**DTX3L (E3 ubiquitin-protein ligase DTX3L), Homo sapiens (entries 1 to 213 of 641)**

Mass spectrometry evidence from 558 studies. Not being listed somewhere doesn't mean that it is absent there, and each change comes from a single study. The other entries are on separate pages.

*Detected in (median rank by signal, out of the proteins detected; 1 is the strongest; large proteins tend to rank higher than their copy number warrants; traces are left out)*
pleura; no. 240 of 5500 (1 study)
OCI-Ly1 cells; no. 410 of 7900 (1 study)
SK-MEL-28 cells; no. 870 of 11000 (1 study)
pericytes; no. 680 of 6500 (1 study)
renal proximal tubular epithelial cells; no. 840 of 7500 (1 study)
renal proximal tubular epithelial cells (Homo sapiens with BK polyomavirus); no. 850 of 7500 (1 study)
THP-1 macrophages (Homo sapiens with Vaccinia virus); no. 890 of 7200 (1 study)
pericytes (Homo sapiens with Severe acute respiratory syndrome coronavirus 2); no. 880 of 6500 (1 study)
pericytes (Homo sapiens with Human immunodeficiency virus 1 with Severe acute respiratory syndrome coronavirus 2); no. 940 of 6500 (1 study)
tumor pericytes; no. 880 of 5600 (1 study)
MCF7 and T47D cells; no. 1000 of 7400 (1 study)
Panc 10.05 cells; no. 910 of 5500 (1 study)
BT-20 cells; no. 1100 of 8100 (1 study)
MCF7-TR cells; no. 740 of 3100 (1 study)
tumor; no. 1100 of 6200 (1 study)
SW1990 cells; no. 1200 of 7000 (1 study)
THP-1 cells (Homo sapiens with Mycobacterium marinum); no. 760 of 3100 (1 study)
HepaRG cells; no. 650 of 2000 (1 study)
urothelial cells (Homo sapiens with BK polyomavirus); no. 1300 of 7500 (1 study)
urothelial cells; no. 1400 of 7500 (1 study)
kidney tubular epithelial cells; no. 1600 of 9200 (1 study)
synovial membrane; no. 1400 of 7000 (1 study)
B cells; no. 1200 of 4900 (2 studies, 740 to 1600)
LS1034 cells; no. 1500 of 7900 (1 study)
CD4+CCR6+ T cells; no. 1200 of 5000 (1 study)
LNCaP AI cells; no. 1500 of 6700 (1 study)
low-grade serous ovarian carcinoma cell lines; no. 1300 of 5500 (1 study)
HPAF-II cells; no. 930 of 2700 (3 studies, 770 to 2300)
SCaBER cells; no. 1300 of 5400 (1 study)
pancreatic tumor; no. 1600 of 7600 (3 studies, 1500 to 2100)
CD34+ hematopoietic stem/progenitor cells; no. 1500 of 7000 (1 study)
N/TERT-1 keratinocytes; no. 1500 of 6900 (1 study)
induced regulatory T cells; no. 1100 of 3500 (1 study)
coronary artery smooth muscle cells; no. 1200 of 4000 (1 study)
A431 cells; no. 1700 of 7900 (3 studies, 1500 to 2200)
meibomian gland carcinoma cells; no. 1200 of 3800 (1 study)
NCI-H1568 cells; no. 1600 of 7200 (1 study)
valve interstitial cells; no. 1700 of 7600 (1 study)
umbilical vein endothelial cells; no. 1600 of 6500 (1 study)
monocyte-derived macrophages; no. 1500 of 5700 (5 studies, 1200 to 2800)
HFFF-TERT fibroblasts (Homo sapiens with human cytomegalovirus); no. 1700 of 7300 (1 study)
mesenchymal stem cells; no. 1700 of 6900 (2 studies, 770 to 2600)
activated CD4+ T cells; no. 1200 of 3400 (1 study)
JeKo-1 cells; no. 1600 of 5500 (1 study)
LS174T cells; no. 1500 of 4700 (2 studies, 750 to 2200)
NIH:OVCAR-3 cells; no. 1500 of 4900 (1 study)
T-ALL cells; no. 1900 of 7500 (1 study)
macrophages; no. 1300 of 3600 (2 studies, 1300 to 1400)
intermediate monocytes; no. 1400 of 4100 (1 study)
SaOS-2 cells; no. 1600 of 5400 (2 studies, 1500 to 1800)
ovarian tumor; no. 1900 of 7300 (3 studies, 1700 to 2700)
high-grade glioma; no. 1500 of 4600 (1 study)
Kasumi-1 cells; no. 1500 of 4500 (1 study)
SCC13 cells; no. 1500 of 4400 (1 study)
HaCaT cells (Homo sapiens with Human alphaherpesvirus 1); no. 1800 of 5800 (1 study)
HT-29 cells; no. 2200 of 9100 (3 studies, 1700 to 2500)
iPSC-derived macrophages; no. 1700 of 5300 (3 studies, 1300 to 2300)
SEM cells; no. 2100 of 8100 (1 study)
head and neck squamous cell carcinoma tumor; no. 2300 of 9200 (1 study)
BT40 cells; no. 1600 of 4600 (1 study)
fibroblasts (Homo sapiens with Murine respirovirus); no. 2000 of 7300 (1 study)
BT-549 cells; no. 2000 of 7000 (3 studies, 2000 to 3300)
oral squamous cell carcinoma; no. 1600 of 4600 (1 study)
LS180 cells; no. 2500 of 11000 (1 study)
H4 cells; no. 1700 of 5100 (1 study)
DLD-1 cells; no. 2000 of 6600 (5 studies, 940 to 4600)
microglia; no. 2100 of 7200 (1 study)
mesangial cells; no. 2000 of 6800 (1 study)
MOLT-4 cells; no. 1800 of 5600 (2 studies, 1600 to 2100)
SNU-C5 cells (Homo sapiens with Escherichia coli); no. 2400 of 9100 (1 study)
HaCaT cells; no. 1900 of 5800 (5 studies, 1100 to 2600)
OKF6/TERT1 cells; no. 1600 of 4100 (1 study)
ReN-derived astrocytes; no. 1200 of 2300 (1 study)
memory T cells; no. 1900 of 5500 (1 study)
GSC456 glioblastoma stem cells; no. 2100 of 7000 (1 study)
bone marrow plasma cells; no. 1800 of 4900 (2 studies, 880 to 2700)
SET-2 cells; no. 2000 of 5900 (1 study)
CD8+ T cell clones; no. 1400 of 2800 (1 study)
organotypic epidermis; no. 2100 of 6700 (1 study)
HPAC cells; no. 2000 of 6100 (1 study)
lung tumor; no. 1900 of 5700 (4 studies, 1300 to 3500)
NALM-6 cells; no. 2300 of 8100 (1 study)
SNU-C5 cells; no. 2300 of 8000 (1 study)
CD4+ T cells; no. 2300 of 7700 (2 studies, 1400 to 3100)
epidermis of skin equivalent; no. 1600 of 3700 (1 study)
KG-1 cells; no. 2000 of 6000 (1 study)
hCMEC/D3 cells; no. 1900 of 5500 (2 studies, 640 to 3200)
OCI-AML3 cells; no. 1700 of 4300 (1 study)
iPSC-derived astrocytes (Homo sapiens with JC polyomavirus); no. 2300 of 7600 (1 study)
mobilized peripheral blood CD34+ cells; no. 2400 of 8300 (1 study)
pancreatic tumor epithelium; no. 1500 of 3200 (1 study)
pancreatic neuroendocrine neoplasm; no. 2200 of 7000 (1 study)
HPNE cells; no. 1900 of 4900 (1 study)
HCCLM3 cells; no. 2000 of 5800 (1 study)
anterior lens capsule; no. 2000 of 5500 (1 study)
NB4 cells; no. 1700 of 3800 (1 study)
MRC-5 cells; no. 2100 of 5900 (1 study)
prostate cancer organoids; no. 2300 of 7100 (1 study)
HFF-1 cells (Homo sapiens with Human betaherpesvirus 5); no. 1900 of 5100 (1 study)
KG-1a cells; no. 2100 of 6000 (1 study)
liver spheroids; no. 2100 of 5900 (1 study)
nasal mucosa; no. 1700 of 4000 (1 study)
A549 cells (Homo sapiens with Severe acute respiratory syndrome coronavirus 2); no. 2100 of 6000 (2 studies, 1900 to 2400)
peripheral blood mononuclear cells; no. 2200 of 6100 (4 studies, 1900 to 2700)
carotid atherosclerotic plaque; no. 1800 of 4400 (1 study)
MDA-MB-468 cells; no. 2200 of 6200 (4 studies, 1500 to 3700)
CHME3 cells; no. 1700 of 3800 (1 study)
KBM-7 cells; no. 2400 of 7500 (1 study)
Caco-2 cells; no. 2400 of 7400 (1 study)
monocytes; no. 1800 of 3900 (1 study)
A549 cells (Homo sapiens with Influenza A virus); no. 2400 of 7100 (4 studies, 2300 to 4500)
keratinocytes; no. 1900 of 4200 (5 studies, 590 to 2500)
OVCAR-3 cells; no. 2700 of 8700 (2 studies, 2100 to 3300)
placenta barrier model; no. 2400 of 7000 (1 study)
RPTEC/TERT1 cells; no. 1800 of 4000 (1 study)
Caco-2 cells (Homo sapiens with Severe acute respiratory syndrome coronavirus 2); no. 2300 of 6100 (2 studies, 1800 to 2800)
metastatic pancreatic ductal adenocarcinoma tumor; no. 2400 of 7000 (1 study)
MRC-5 cells (Homo sapiens with Simian adenovirus Y25 with Severe acute respiratory syndrome coronavirus 2); no. 2300 of 5900 (1 study)
DKFZ-BT40 cells; no. 2200 of 5600 (1 study)
fibroblasts; no. 2500 of 7500 (2 studies, 2100 to 3000)
THP-1 macrophages; no. 2000 of 4800 (6 studies, 760 to 3500)
primary hepatocytes; no. 2200 of 5400 (2 studies, 1900 to 2400)
HBLAK cells; no. 1400 of 2400 (1 study)
blood platelets; no. 1700 of 3200 (3 studies, 1100 to 2200)
cervical squamous cell carcinoma cells; no. 2400 of 6300 (1 study)
N/TERT keratinocytes; no. 2000 of 4700 (1 study)
osteoblasts; no. 2500 of 7100 (1 study)
LM3 cells; no. 2200 of 5300 (1 study)
KYSE-270 cells; no. 2700 of 8300 (1 study)
Capan-2 cells; no. 2100 of 4900 (1 study)
SU.86.86 cells; no. 2700 of 7900 (1 study)
BxPC-3 cells; no. 1800 of 3400 (2 studies)
giant cell tumor of bone cells; no. 2500 of 7000 (1 study)
iPSC-derived microglia; no. 2100 of 4800 (4 studies, 1400 to 3700)
GAMG cells; no. 2500 of 7000 (2 studies, 2100 to 3000)
ovarian carcinoma; no. 2000 of 4400 (1 study)
lung; no. 2300 of 5800 (5 studies, 1900 to 3200)
T24 cells; no. 2700 of 7700 (2 studies, 1500 to 3900)
cultured breast cell line; no. 2600 of 6900 (1 study)
DAOY cells; no. 2400 of 5900 (2 studies, 1600 to 3200)
colorectal tumor; no. 2200 of 5100 (4 studies, 1700 to 2600)
bronchoalveolar lavage fluid; no. 2100 of 4600 (1 study)
MIA PaCa-2 cells; no. 2500 of 6500 (4 studies, 1800 to 5100)
dermal fibroblasts; no. 2400 of 5900 (5 studies, 1800 to 3600)
lymphoma cell lines; no. 3000 of 9100 (1 study)
A549 cells (Homo sapiens with Influenza B virus); no. 2300 of 5300 (1 study)
CD4+ CAR-T cells; no. 2300 of 5100 (1 study)
1BR3-hTERT cells; no. 2700 of 7400 (1 study)
prostate tumor orthograft (Homo sapiens with Mus musculus); no. 1600 of 2700 (1 study)
urothelial tumoroids; no. 2000 of 3800 (1 study)
CFPAC-1 cells; no. 1500 of 2300 (1 study)
liver; no. 2200 of 4800 (16 studies, middle half 1700 to 2700)
HLE-B3 cells; no. 2200 of 4600 (1 study)
A549-hACE2 cells; no. 2600 of 6700 (1 study)
endometrium; no. 2000 of 4000 (1 study)
HMy2.C1R cells; no. 2800 of 7700 (1 study)
OE33 cells; no. 2200 of 4600 (2 studies, 1800 to 2600)
circulating osteoprogenitor cells; no. 1700 of 2900 (1 study)
CD8+ CAR-T cells; no. 2600 of 6400 (1 study)
KGN cells; no. 2100 of 4200 (2 studies, 2000 to 2200)
naive T cells; no. 2400 of 5400 (1 study)
hepatocytes; no. 2100 of 4100 (7 studies, 1500 to 2900)
SUM159PT cells; no. 2600 of 6000 (4 studies, 1600 to 3800)
A549-hACE2 cells (Homo sapiens with Severe acute respiratory syndrome coronavirus 2); no. 2700 of 6700 (1 study)
luminal progenitor cells; no. 2500 of 5800 (1 study)
TEX cells; no. 2700 of 6800 (1 study)
U2OS cells; no. 2700 of 6500 (14 studies, middle half 1900 to 3400)
HFFF-TERT fibroblasts; no. 2800 of 6900 (2 studies, 1900 to 3600)
pancreatic stroma; no. 2400 of 5300 (1 study)
hTERT RPE-1 cells; no. 2900 of 7800 (2 studies, 2200 to 3600)
Calu-3 cells (Homo sapiens with Severe acute respiratory syndrome coronavirus 2); no. 2900 of 7400 (3 studies, 1200 to 3100)
A2780 cells; no. 2600 of 6100 (2 studies, 2500 to 2700)
lung microvascular endothelial cells; no. 2300 of 4600 (1 study)
A431/CCKBR cells; no. 2000 of 3500 (1 study)
kidney; no. 2300 of 4600 (2 studies, 1800 to 2800)
platelets; no. 2000 of 3500 (2 studies, 1900 to 2100)
mammary xenograft tumor (Homo sapiens with Mus musculus); no. 3000 of 8100 (1 study)
melanoma; no. 2900 of 7400 (2 studies, 2700 to 3100)
SW1710 cells; no. 1700 of 2500 (1 study)
astrocytes; no. 2500 of 5600 (1 study)
SK-MEL-2 cells; no. 2800 of 6600 (1 study)
astrocytes (Homo sapiens with Severe acute respiratory syndrome coronavirus 2); no. 2600 of 5600 (1 study)
exocrine pancreas parenchyma; no. 2600 of 5900 (1 study)
sperm; no. 2800 of 6800 (2 studies, 2000 to 3600)
AML cells; no. 2700 of 6000 (3 studies, 2000 to 3800)
PNT1A cells; no. 2500 of 5300 (1 study)
gingival fibroblasts (Homo sapiens with Human alphaherpesvirus 1); no. 2500 of 5200 (1 study)
cholangiocytes; no. 3000 of 7500 (1 study)
HFFF-TERT fibroblasts (Homo sapiens with Vaccinia virus); no. 2900 of 6900 (2 studies, 2000 to 3800)
Hs 766T cells; no. 1800 of 2700 (1 study)
WM239A cells; no. 3000 of 7200 (1 study)
DKFZ-BT66 cells; no. 2600 of 5700 (1 study)
astrocytes (Homo sapiens with Human immunodeficiency virus 1 with Severe acute respiratory syndrome coronavirus 2); no. 2600 of 5600 (1 study)
WI-38 cells; no. 1800 of 2500 (1 study)
iPSC-derived astrocytes; no. 2900 of 6800 (4 studies, 1400 to 4000)
TT cells; no. 3200 of 8100 (1 study)
KM12L4a cells; no. 2700 of 5600 (1 study)
low-grade serous ovarian cancer cells; no. 2100 of 3400 (1 study)
SCC-25 cells; no. 2000 of 3300 (1 study)
ALL-SIL cells; no. 2000 of 3300 (1 study)
nasal epithelium ALI culture (Homo sapiens with Severe acute respiratory syndrome coronavirus 2); no. 2300 of 4300 (1 study)
AML blasts; no. 2700 of 5800 (2 studies, 2400 to 3000)
colon; no. 2500 of 4800 (3 studies, 2400 to 2500)
T cells; no. 2500 of 4800 (4 studies, 1600 to 3000)
A-498 cells; no. 3100 of 7400 (1 study)
monocyte-derived mature dendritic cells; no. 2200 of 3900 (1 study)
Ramos cells; no. 3000 of 6800 (1 study)
skin fibroblasts; no. 2400 of 4500 (5 studies, 1200 to 3600)
bronchial epithelial cells (Homo sapiens with Severe acute respiratory syndrome coronavirus 2); no. 2700 of 5400 (1 study)
HFFF2 cells; no. 3000 of 6700 (1 study)
1321N1 cells; no. 3800 of 11000 (1 study)
blood neutrophils; no. 2300 of 4100 (5 studies, 1700 to 2800)
intestinal epithelial cell monolayers; no. 2700 of 5500 (1 study)